Title: LOC107949067 (Protein groES), Gossypium hirsutum

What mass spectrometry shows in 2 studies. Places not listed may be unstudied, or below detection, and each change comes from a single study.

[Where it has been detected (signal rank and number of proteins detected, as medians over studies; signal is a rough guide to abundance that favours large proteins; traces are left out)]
* pollen, tetrad stage	no. 37 of 4400 (1 study)
* anther	no. 74 of 3100 (1 study)
* leaf	no. 91 of 3000 (1 study)
* pollen, uninucleate microspore stage	no. 120 of 4400 (1 study)
* pollen, binucleate microspore stage	no. 200 of 4500 (1 study)
* mature pollen	no. 250 of 4400 (1 study)
* pollen	no. 430 of 810 (1 study)